Lonp1 knockdown in Clpp knockout mouse embryonic fibroblasts (1 to 201 of 403)

Immortalized mouse embryonic fibroblasts lacking Clpp were treated for 48 hours with an siRNA against Lonp1 or with a non-targeting siRNA. This isolates the effect of losing the LONP1 protease when the other major matrix protease, ClpXP, is already missing.

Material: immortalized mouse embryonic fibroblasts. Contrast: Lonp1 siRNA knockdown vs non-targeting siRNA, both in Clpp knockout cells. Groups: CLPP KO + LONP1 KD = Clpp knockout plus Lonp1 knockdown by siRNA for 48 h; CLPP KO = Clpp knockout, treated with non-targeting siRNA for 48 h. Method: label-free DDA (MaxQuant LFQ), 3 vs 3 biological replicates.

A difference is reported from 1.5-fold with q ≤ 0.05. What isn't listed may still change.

Of 3815 proteins tested, 187 were higher and 216 lower in “CLPP KO + LONP1 KD” than in “CLPP KO”.

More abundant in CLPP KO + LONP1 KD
• Ndufs2 – NADH dehydrogenase [ubiquinone] iron-sulfur protein 2, mitochondrial  5-fold, 3/3 agree
• Ndufs3 – NADH dehydrogenase [ubiquinone] iron-sulfur protein 3, mitochondrial  4.6-fold, 3/3 agree
• Ndufs8 – NADH dehydrogenase [ubiquinone] iron-sulfur protein 8, mitochondrial  3.7-fold, 3/3 agree
• Gatm – Glycine amidinotransferase, mitochondrial  3.5-fold, 3/3 agree
• Ndufa6 – NADH dehydrogenase [ubiquinone] 1 alpha subcomplex subunit 6  3.4-fold, 3/3 agree
• Mrpl22 – Large ribosomal subunit protein uL22m  3.3-fold, 3/3 agree
• Ndufa9 – NADH dehydrogenase [ubiquinone] 1 alpha subcomplex subunit 9, mitochondrial  3.2-fold, 3/3 agree
• Mrpl16 – Large ribosomal subunit protein uL16m  3.2-fold, 3/3 agree
• Mrpl28 – Large ribosomal subunit protein bL28m  3.1-fold, 3/3 agree
• Mrpl13 – Large ribosomal subunit protein uL13m  3.1-fold, 3/3 agree
• Ndufa2 – NADH dehydrogenase [ubiquinone] 1 alpha subcomplex subunit 2  2.7-fold, 3/3 agree
• Itpa – Inosine triphosphate pyrophosphatase  2.3-fold, 3/3 agree
• Mrpl21 – Large ribosomal subunit protein bL21m  2.3-fold, 3/3 agree
• Grpel2 – GrpE protein homolog 2, mitochondrial  2.3-fold, 3/3 agree
• Ifi30 – Gamma-interferon-inducible lysosomal thiol reductase  2.3-fold, 3/3 agree
• Uqcrc1 – Cytochrome b-c1 complex subunit 1, mitochondrial  2.1-fold, 3/3 agree
• Mrpl9 – Large ribosomal subunit protein bL9m  2.1-fold, 3/3 agree
• Mrpl24 – Large ribosomal subunit protein uL24m  2.1-fold, 3/3 agree
• Ndufa10 – NADH dehydrogenase [ubiquinone] 1 alpha subcomplex subunit 10, mitochondrial  2-fold, 3/3 agree
• Mrpl10 – Large ribosomal subunit protein uL10m  2-fold, 3/3 agree
• Fam83h – Protein FAM83H  2-fold, 3/3 agree
• Fech – Ferrochelatase, mitochondrial  1.9-fold, 3/3 agree
• Mrps2 – Small ribosomal subunit protein uS2m  1.9-fold, 3/3 agree
• Klc2 – Kinesin light chain 2  1.9-fold, 3/3 agree
• Suclg2 – Succinate--CoA ligase [GDP-forming] subunit beta, mitochondrial  1.9-fold, 3/3 agree
• Ndufs1 – NADH-ubiquinone oxidoreductase 75 kDa subunit, mitochondrial  1.9-fold, 3/3 agree
• Ndufv1 – NADH dehydrogenase [ubiquinone] flavoprotein 1, mitochondrial  1.9-fold, 3/3 agree
• Gfer – FAD-linked sulfhydryl oxidase ALR  1.9-fold, 3/3 agree
• Qtrt1 – Queuine tRNA-ribosyltransferase catalytic subunit 1  1.8-fold, 3/3 agree
• Atp5f1b – ATP synthase F(1) complex catalytic subunit beta, mitochondrial  1.8-fold, 3/3 agree
• Mrpl4 – Large ribosomal subunit protein uL4m  1.8-fold, 3/3 agree
• Atp5pb – ATP synthase peripheral stalk subunit b, mitochondrial  1.8-fold, 3/3 agree
• Pmpcb – Mitochondrial-processing peptidase subunit beta  1.8-fold, 3/3 agree
• Mrps6 – Small ribosomal subunit protein bS6m  1.8-fold, 3/3 agree
• Pklr – Pyruvate kinase PKLR  1.7-fold, 3/3 agree
• Mrps9 – Small ribosomal subunit protein uS9m  1.7-fold, 3/3 agree
• Armh3 – Armadillo-like helical domain-containing protein 3  1.7-fold, 3/3 agree
• Hspb1 – Heat shock protein beta-1  1.7-fold, 3/3 agree
• Mrpl14 – Large ribosomal subunit protein uL14m  1.7-fold, 3/3 agree
• Etfa – Electron transfer flavoprotein subunit alpha, mitochondrial  1.7-fold, 3/3 agree
• Pccb – Propionyl-CoA carboxylase beta chain, mitochondrial  1.7-fold, 3/3 agree
• Uap1l1 – UDP-N-acetylhexosamine pyrophosphorylase-like protein 1  1.7-fold, 3/3 agree
• Nacc1 – Nucleus accumbens-associated protein 1  1.7-fold, 3/3 agree
• Mrpl39 – Large ribosomal subunit protein mL39  1.6-fold, 3/3 agree
• Mrpl49 – Large ribosomal subunit protein mL49  1.6-fold, 3/3 agree
• Dnaaf5 – Dynein axonemal assembly factor 5  1.6-fold, 3/3 agree
• Hmox1 – Heme oxygenase 1  1.6-fold, 3/3 agree
• Pck2 – Phosphoenolpyruvate carboxykinase [GTP], mitochondrial  1.6-fold, 3/3 agree
• Stxbp1 – Syntaxin-binding protein 1  1.6-fold, 3/3 agree
• Rnf181 – E3 ubiquitin-protein ligase RNF181  1.6-fold, 3/3 agree

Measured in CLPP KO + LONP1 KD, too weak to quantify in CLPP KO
• Ndufs7 – NADH dehydrogenase [ubiquinone] iron-sulfur protein 7, mitochondrial  3/3 replicates
• Rttn – Rotatin  3/3 replicates
• Mylk – Myosin light chain kinase, smooth muscle  3/3 replicates
• Fnip2 – Folliculin-interacting protein 2  3/3 replicates
• Alas1 – 5-aminolevulinate synthase, non-specific, mitochondrial  3/3 replicates
• Znf354a – Zinc finger protein 354A  3/3 replicates
• Cpt2 – Carnitine O-palmitoyltransferase 2, mitochondrial  3/3 replicates
• Acot2 – Acyl-coenzyme A thioesterase 2, mitochondrial  3/3 replicates
• Coq10b – Coenzyme Q-binding protein COQ10 homolog B, mitochondrial  3/3 replicates
• Tmem165 – Putative divalent cation/proton antiporter TMEM165  3/3 replicates
• Hirip3 – HIRA-interacting protein 3  3/3 replicates
• Gla – Alpha-galactosidase A  3/3 replicates
• Strn4 – Striatin-4  3/3 replicates
• Golga4 – Golgin subfamily A member 4  3/3 replicates
• Mpp2 – MAGUK p55 subfamily member 2  3/3 replicates
• Gga2 – ADP-ribosylation factor-binding protein GGA2  3/3 replicates
• Yy1 – Transcriptional repressor protein YY1  3/3 replicates
• Ndufa5 – NADH dehydrogenase [ubiquinone] 1 alpha subcomplex subunit 5  3/3 replicates
• Uqcc2 – Ubiquinol-cytochrome c reductase complex assembly factor 2  3/3 replicates
• Tbcc – Tubulin-specific chaperone C  3/3 replicates
• Katnb1 – Katanin p80 WD40 repeat-containing subunit B1  3/3 replicates
• Mrps18b – Small ribosomal subunit protein mS40  3/3 replicates
• Gmip – GEM-interacting protein  3/3 replicates
• Hook2 – Protein Hook homolog 2  3/3 replicates
• Mccc1 – Methylcrotonoyl-CoA carboxylase subunit alpha, mitochondrial  3/3 replicates
• Pdss1 – All trans-polyprenyl-diphosphate synthase PDSS1  3/3 replicates
• Ubxn6 – UBX domain-containing protein 6  3/3 replicates
• Coq5 – 2-methoxy-6-polyprenyl-1,4-benzoquinol methylase, mitochondrial  3/3 replicates
• Fnbp1l – Formin-binding protein 1-like  3/3 replicates
• Med13 – Mediator of RNA polymerase II transcription subunit 13  3/3 replicates
• Pcbp4 – Poly(rC)-binding protein 4  3/3 replicates
• Ndufaf1 – Complex I intermediate-associated protein 30, mitochondrial  3/3 replicates
• Abcb1b/Abcb1a – ATP-dependent translocase ABCB1  3/3 replicates
• Chmp1b1/Chmp1b2 – Charged multivesicular body protein 1B1  3/3 replicates
• Kifap3 – Kinesin-associated protein 3  3/3 replicates
• Mrps14 – Small ribosomal subunit protein uS14m  3/3 replicates
• Enpp5 – Ectonucleotide pyrophosphatase/phosphodiesterase family member 5  3/3 replicates
• Pias4 – E3 SUMO-protein ligase PIAS4  3/3 replicates
• Hax1 – HCLS1-associated protein X-1  3/3 replicates
• Riok2 – Serine/threonine-protein kinase RIO2  3/3 replicates
• Dmd – Dystrophin  3/3 replicates
• Coq7 – NADPH-dependent 3-demethoxyubiquinone 3-hydroxylase, mitochondrial  3/3 replicates
• Nbn – Nibrin  3/3 replicates
• Lancl2 – LanC-like protein 2  3/3 replicates
• Stim1 – Stromal interaction molecule 1  3/3 replicates
• Ift22 – Intraflagellar transport protein 22 homolog  3/3 replicates
• Yeats4 – YEATS domain-containing protein 4  3/3 replicates
• Oxnad1 – Oxidoreductase NAD-binding domain-containing protein 1  3/3 replicates
• Itsn2 – Intersectin-2  3/3 replicates
• Bad – Bcl2-associated agonist of cell death  3/3 replicates
• Mapre3 – Microtubule-associated protein RP/EB family member 3  3/3 replicates

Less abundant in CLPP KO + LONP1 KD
• Col1a2 – Collagen alpha-2(I) chain  4.2-fold, 3/3 agree
• Col5a1 – Collagen alpha-1(V) chain  4-fold, 3/3 agree
• Col1a1 – Collagen alpha-1(I) chain  3.5-fold, 3/3 agree
• Marcks – Myristoylated alanine-rich C-kinase substrate  3.5-fold, 3/3 agree
• Mcam – Cell surface glycoprotein MUC18  3.4-fold, 3/3 agree
• Luzp1 – Leucine zipper protein 1  3.3-fold, 3/3 agree
• Col5a2 – Collagen alpha-2(V) chain  2.7-fold, 3/3 agree
• Bgn – Biglycan  2.5-fold, 3/3 agree
• Yars1 – Tyrosine--tRNA ligase, cytoplasmic  2.5-fold, 3/3 agree
• H1-2 – Histone H1.2  2.5-fold, 3/3 agree
• RO60 – RNA-binding protein Ro60  2.3-fold, 3/3 agree
• Tmem263 – Transmembrane protein 263  2.3-fold, 3/3 agree
• P4ha2 – Prolyl 4-hydroxylase subunit alpha-2  2.3-fold, 3/3 agree
• Tagln – Transgelin  2.2-fold, 3/3 agree
• Pcolce – Procollagen C-endopeptidase enhancer 1  2.2-fold, 3/3 agree
• H1-5 – Histone H1.5  2.2-fold, 3/3 agree
• Egfr – Epidermal growth factor receptor  2.2-fold, 3/3 agree
• Mfge8 – Lactadherin  2.2-fold, 3/3 agree
• Mrc2 – C-type mannose receptor 2  2.1-fold, 3/3 agree
• Fn1 – Fibronectin  2.1-fold, 3/3 agree
• Lamb1 – Laminin subunit beta-1  2.1-fold, 3/3 agree
• Mcm3ap – Germinal-center associated nuclear protein  2.1-fold, 3/3 agree
• Cnn2 – Calponin-2  2-fold, 3/3 agree
• Irgm1 – Immunity-related GTPase family M protein 1  2-fold, 3/3 agree
• Sparc – SPARC  2-fold, 3/3 agree
• Palld – Palladin  2-fold, 3/3 agree
• Trim25 – E3 ubiquitin/ISG15 ligase TRIM25  1.9-fold, 3/3 agree
• Parp9 – Protein mono-ADP-ribosyltransferase PARP9  1.9-fold, 3/3 agree
• Filip1l – Filamin A-interacting protein 1-like  1.9-fold, 3/3 agree
• Fbln2 – Fibulin-2  1.9-fold, 3/3 agree
• Zyx – Zyxin  1.9-fold, 3/3 agree
• Mrpl41 – Large ribosomal subunit protein mL41  1.9-fold, 3/3 agree
• H1-4 – Histone H1.4  1.9-fold, 3/3 agree
• Minpp1 – Multiple inositol polyphosphate phosphatase 1  1.9-fold, 3/3 agree
• Gja1 – Gap junction alpha-1 protein  1.8-fold, 3/3 agree
• Pola1 – DNA polymerase alpha catalytic subunit  1.8-fold, 3/3 agree
• Gmppb – Mannose-1-phosphate guanylyltransferase catalytic subunit beta  1.8-fold, 2/2 agree
• Tmed5 – Transmembrane emp24 domain-containing protein 5  1.8-fold, 3/3 agree
• Ccn1 – CCN family member 1  1.8-fold, 3/3 agree
• Ergic1 – Endoplasmic reticulum-Golgi intermediate compartment protein 1  1.8-fold, 2/2 agree
• Epm2aip1 – EPM2A-interacting protein 1  1.8-fold, 3/3 agree
• Bin1 – Myc box-dependent-interacting protein 1  1.8-fold, 3/3 agree
• Rigi – Antiviral innate immune response receptor RIG-I  1.8-fold, 3/3 agree
• Fblim1 – Filamin-binding LIM protein 1  1.8-fold, 3/3 agree
• Vcam1 – Vascular cell adhesion protein 1  1.7-fold, 3/3 agree
• Lgals3bp – Galectin-3-binding protein  1.7-fold, 3/3 agree
• Srprb – Signal recognition particle receptor subunit beta  1.7-fold, 3/3 agree
• Tomm34 – Mitochondrial import receptor subunit TOM34  1.7-fold, 3/3 agree
• P4ha1 – Prolyl 4-hydroxylase subunit alpha-1  1.7-fold, 3/3 agree
• Ppic – Peptidyl-prolyl cis-trans isomerase C  1.7-fold, 3/3 agree

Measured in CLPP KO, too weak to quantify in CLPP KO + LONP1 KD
• Lonp1 – Lon protease homolog, mitochondrial  3/3 replicates
• Cdca7l – Cell division cycle-associated 7-like protein  3/3 replicates
• Usp48 – Ubiquitin carboxyl-terminal hydrolase 48  3/3 replicates
• Paat – ATPase PAAT  3/3 replicates
• Sec61b – Protein transport protein Sec61 subunit beta  3/3 replicates
• Oasl2 – 2'-5'-oligoadenylate synthase-like protein 2  3/3 replicates
• Pxdn – Peroxidasin homolog  3/3 replicates
• Nsa2 – Ribosome biogenesis protein NSA2 homolog  3/3 replicates
• Tsc22d1 – TSC22 domain family protein 1  3/3 replicates
• Cmpk2 – UMP-CMP kinase 2, mitochondrial  3/3 replicates
• Mapkapk2 – MAP kinase-activated protein kinase 2  3/3 replicates
• Rhog – Rho-related GTP-binding protein RhoG  3/3 replicates
• Stard4 – StAR-related lipid transfer protein 4  3/3 replicates
• Abitram – Protein Abitram  3/3 replicates
• Col6a1 – Collagen alpha-1(VI) chain  3/3 replicates
• Spcs3 – Signal peptidase complex subunit 3  3/3 replicates
• Tnfrsf10b – Tumor necrosis factor receptor superfamily member 10B  3/3 replicates
• Thbs1 – Thrombospondin-1  3/3 replicates
• Wdr44 – WD repeat-containing protein 44  3/3 replicates
• Pik3cb – Phosphatidylinositol 4,5-bisphosphate 3-kinase catalytic subunit beta isoform  3/3 replicates
• Rbpj – Recombining binding protein suppressor of hairless  3/3 replicates
• Sypl1 – Synaptophysin-like protein 1  3/3 replicates
• Aldh4a1 – Delta-1-pyrroline-5-carboxylate dehydrogenase, mitochondrial  3/3 replicates
• Sel1l – Protein sel-1 homolog 1  3/3 replicates
• Cnn1 – Calponin-1  3/3 replicates
• Mff – Mitochondrial fission factor  3/3 replicates
• Elmo2 – Engulfment and cell motility protein 2  3/3 replicates
• Rbm4/Rbm4b – RNA-binding protein 4  3/3 replicates
• Loxl2 – Lysyl oxidase homolog 2  3/3 replicates
• Gins1 – DNA replication complex GINS protein PSF1  3/3 replicates
• Ddr2 – Discoidin domain-containing receptor 2  3/3 replicates
• Chmp2a – Charged multivesicular body protein 2a  3/3 replicates
• Aplp2 – Amyloid beta precursor like protein 2  3/3 replicates
• Cdkn2b – Cyclin-dependent kinase 4 inhibitor B  3/3 replicates
• Ensa – Alpha-endosulfine  3/3 replicates
• Prrx1/Prrx2 – Paired mesoderm homeobox protein 1  3/3 replicates
• Vamp7 – Vesicle-associated membrane protein 7  3/3 replicates
• Col12a1 – Collagen alpha-1(XII) chain  3/3 replicates
• Ggact – Gamma-glutamylaminecyclotransferase  3/3 replicates
• Kctd9 – BTB/POZ domain-containing protein KCTD9  3/3 replicates
• Bag5 – BAG family molecular chaperone regulator 5  3/3 replicates
• Micall2 – MICAL-like protein 2  3/3 replicates
• Peg10 – Retrotransposon-derived protein PEG10  3/3 replicates
• Pop7 – Ribonuclease P protein subunit p20  3/3 replicates
• Pus10 – tRNA pseudouridine synthase Pus10  3/3 replicates
• Ube4a – Ubiquitin conjugation factor E4 A  3/3 replicates
• Ska1 – SKA complex subunit 1  3/3 replicates
• Polr1g – DNA-directed RNA polymerase I subunit RPA34  3/3 replicates
• Capn6 – Calpain-6  3/3 replicates
• Arl8a – ADP-ribosylation factor-like protein 8A  3/3 replicates

Complex I subunits and mitochondrial ribosomal proteins rise, as does the mitochondrial chaperonin HSP60. Collagens, fibronectin and linker histones H1.2 and H1.5 fall. Several interferon-related proteins, including IRGM1, TRIM25, PARP9 and MAVS, are lower after knockdown, and LONP1 itself was not detected after knockdown.